**Chaperone protein DnaK (dnaK), Helicobacter pylori [I9X2Q8]**

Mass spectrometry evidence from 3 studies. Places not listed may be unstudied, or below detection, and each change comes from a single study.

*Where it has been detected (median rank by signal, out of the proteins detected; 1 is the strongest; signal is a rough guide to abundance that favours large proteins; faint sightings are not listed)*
  cultured cells  rank 22 of 1100 (3 studies, 19 to 99)

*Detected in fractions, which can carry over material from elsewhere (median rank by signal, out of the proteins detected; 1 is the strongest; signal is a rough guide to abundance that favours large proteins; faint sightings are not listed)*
  cultured cells, shaving supernatant  rank 13 of 800 (1 study)

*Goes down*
  luteolin (32 ug/ml, 24 h) vs DMSO — Helicobacter pylori ATCC 43504 cultures — 2.3x (n=3)